== JAKMIP3 Janus kinase and microtubule-interacting protein 3, Homo sapiens ==

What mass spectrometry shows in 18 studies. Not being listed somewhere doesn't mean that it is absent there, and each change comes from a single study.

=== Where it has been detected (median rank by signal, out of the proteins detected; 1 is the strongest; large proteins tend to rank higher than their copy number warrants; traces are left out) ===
- OVCAR-3 cells — no. 660 of 7300 (1 study)
- OV81.2 cells — no. 1400 of 7200 (1 study)
- OV231 cells — no. 1500 of 7200 (1 study)
- PEO1 cells — no. 1400 of 6300 (1 study)
- prefrontal cortex — no. 1800 of 8500 (1 study)
- CD4+ T cells — no. 2000 of 7700 (1 study)
- SW1463 cells — no. 2400 of 8600 (1 study)
- CA1 region of hippocampus — no. 2100 of 5300 (1 study)
- medulla oblongata — no. 1900 of 2900 (1 study)
- white matter — no. 3400 of 6900 (1 study)
- substantia nigra — no. 3000 of 5000 (2 studies, 2800 to 3300)
- hippocampus — no. 2900 of 4100 (1 study)
- temporal cortex — no. 3300 of 5300 (1 study)
- MAST109 cells — no. 5600 of 8700 (1 study)
- SEM cells — no. 5400 of 8100 (1 study)
- KCNR cells — no. 6000 of 8700 (1 study)

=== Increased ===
- human ASC/TERT1 adipose-derived mesenchymal stem cells carrying an empty vector; osteogenic induction for 14 days vs growth medium (day 0), mock control cells: 3.3x (n=3)
- human ASC/TERT1 adipose-derived mesenchymal stem cells carrying a control shRNA vector; osteogenic induction for 14 days vs growth medium (day 0), control shRNA cells: 40x (n=3)
- human HMC3 microglial cells; narciclasine (24 h) vs DMSO: 1.8x (n=3)
- human MDA-MB-231 triple-negative breast cancer cells; cisplatin-resistant vs cisplatin-sensitive: 1.9x (n=3)

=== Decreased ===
- human GSC456 glioblastoma stem cells; YRDC knockdown vs control knockdown, both in high threonine medium: 1.7x (n=4)

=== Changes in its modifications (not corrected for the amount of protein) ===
- S622 phosphorylation (Q5VZ66): human ML-1 cells; 10% serum (10 min) vs untreated: 2.4x lower (n=4)